Daphnia magna EOG090X03VW (Signal recognition particle 54 kDa protein)

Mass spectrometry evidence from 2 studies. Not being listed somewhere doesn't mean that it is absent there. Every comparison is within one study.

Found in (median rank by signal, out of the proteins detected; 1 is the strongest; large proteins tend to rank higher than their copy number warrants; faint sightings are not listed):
* gut; rank 1200 of 5000 (1 study)
* whole body; rank 1500 of 4400 (1 study)
* whole organism; rank 1300 of 2300 (1 study)